## Staphylococcus aureus SAOUHSC_01882 Hydrolase_4 domain-containing protein

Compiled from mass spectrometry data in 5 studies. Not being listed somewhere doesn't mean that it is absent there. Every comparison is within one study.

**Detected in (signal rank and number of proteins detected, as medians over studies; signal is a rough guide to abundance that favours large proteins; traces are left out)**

- cultured cells — rank 670 of 1500 (5 studies, 480 to 810)

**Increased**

- ciprofloxacin-resistant Staphylococcus aureus (strain NCTC 8325 background) vs ciprofloxacin-sensitive Staphylococcus aureus (strain NCTC 8325 background) | ciprofloxacin-resistant vs ciprofloxacin-sensitive strain, both in TSB medium | 1.7x (n=3)
- Staphylococcus aureus NCTC 8325 cultures in exponential growth phase | 3.13 µM I16 vs DMSO, exponential phase | 1.6x (n=3)